**Mus musculus Akr1c19 Aldo-keto reductase family 1, member C19 [G3X9Y6]**

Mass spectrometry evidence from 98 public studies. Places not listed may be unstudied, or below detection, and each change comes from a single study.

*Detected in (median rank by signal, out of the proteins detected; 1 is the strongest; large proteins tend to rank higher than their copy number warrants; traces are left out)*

proximal colon  #350 of 5900 (1 study)
Hepa 1-6 cells  #370 of 4500 (1 study)
large intestine  #660 of 7300 (1 study)
distal colon  #620 of 6000 (1 study)
liver  #590 of 4800 (47 studies, middle half 460 to 840)
intestinal epithelial cells  #750 of 7300 (1 study)
intestinal crypts  #610 of 4100 (1 study)
intestine  #750 of 6000 (4 studies, 550 to 1200)
small intestine  #920 of 5200 (1 study)
pancreatic epithelial cells  #960 of 5400 (1 study)
pancreatic islets  #1000 of 5700 (4 studies, 790 to 3000)
kidney tubules  #1100 of 6100 (2 studies, 910 to 1300)
MIN6 cells  #1100 of 5600 (2 studies, 950 to 1300)
ileum  #1200 of 6100 (1 study)
colonic mucus  #620 of 1500 (1 study)
sperm  #1000 of 4200 (3 studies, 990 to 1100)
kidney  #1400 of 5800 (12 studies, middle half 970 to 1900)
stomach  #1700 of 7700 (3 studies, 1300 to 2400)
reprogrammed hepatocytes  #1200 of 3800 (1 study)
colon  #1100 of 3300 (6 studies, 580 to 1300)
pancreas  #1700 of 7900 (1 study)
hepatocytes  #1800 of 7100 (2 studies, 1400 to 2200)
kidney cortex  #930 of 1800 (1 study)
AML12 cells  #1800 of 3900 (2 studies, 1200 to 2300)
cardiomyocytes  #2200 of 5500 (1 study)
full-grown oocytes  #2100 of 4200 (1 study)
glomeruli  #3500 of 9700 (1 study)
small intestine epithelium  #2600 of 4900 (1 study)
hepatoma cells  #3600 of 8600 (1 study)
gonadal adipose tissue  #3600 of 6400 (1 study)
spleen  #4400 of 7600 (2 studies, 4300 to 4500)
liver sinusoidal endothelial cells  #4100 of 6500 (1 study)
Th2 cells  #4300 of 7100 (1 study)
lung  #4800 of 8400 (3 studies, 3300 to 6700)
posterior presomitic mesoderm  #4800 of 7800 (1 study)
anterior presomitic mesoderm  #5100 of 7800 (1 study)
thoracic aorta  #5100 of 7900 (1 study)
somites  #5200 of 7800 (1 study)

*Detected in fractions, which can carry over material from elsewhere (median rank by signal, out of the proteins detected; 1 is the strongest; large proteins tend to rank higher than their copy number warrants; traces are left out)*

MIN6 cells, culture medium  #170 of 1100 (1 study)
liver, post-nuclear supernatant  #430 of 3800 (1 study)
liver, extracellular vesicles  #360 of 1400 (1 study)
liver, nuclear extract  #840 of 6500 (1 study)

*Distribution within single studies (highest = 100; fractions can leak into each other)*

liver 100, kidney 24, brain 12
liver 100, kidney 23, brain 16
liver 100, large intestine 69, small intestine 39, stomach 23, down to bone marrow 4

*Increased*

cultured Kras-driven mouse cancer cells (PMXS vector control line) | 24 h starvation vs untreated | 1.4× (n=3)
liver of C57BL/6J mice | 4 weeks vs 1 week of age | 3.6× (n=10)

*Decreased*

intestinal epithelial cells isolated from the colon of mice | wild-type Citrobacter rodentium infection vs uninfected | 1.6× (n=2)
kidney of mice with hepatocyte-specific Uox deletion and control mice | liver-specific Uox knockout vs control | 1.7× (n=6)
liver of mice | CDAHFD vs regular chow | 1.9× (n=6)
liver tissue of adult male C57BL/6N mice on a high-fat diet vs liver tissue of adult male C57BL/6N mice on a chow diet | high-fat diet vs chow diet, both vehicle-treated | 1.6× (n=3)
oocyte-like cells (mini-oocytes) induced in culture from mouse embryonic stem cells vs fully grown oocytes collected from ovaries of mice | 8F mini-oocytes (day 21) vs in vivo fully grown oocytes | 2.5× (n=3)
pancreatic islets of female mice | beta-cell Vps41 knockout vs floxed control | 1.5× (n=3)

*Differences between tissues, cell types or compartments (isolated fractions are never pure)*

Mus musculus | kidney vs brain | 1.9× higher (n=2)
Mus musculus | kidney vs brain | 1.4× higher (n=2)
Mus musculus nuclear extract | kidney vs liver, ZT4 | 3.6× lower (n=3)
Mus musculus nuclear extract | kidney vs liver, ZT7 | 3.8× lower (n=3)
hepatocytes sorted by CD73 and E-cadherin from mouse liver | lobule layer 8 vs lobule layer 1 | 1.6× higher (n=5)
Mus musculus | liver vs brain | 8.2× higher (n=2)
Mus musculus | liver vs brain | 6.1× higher (n=2)
Mus musculus nuclear extract | lung vs liver, ZT7 | 48× lower (n=3)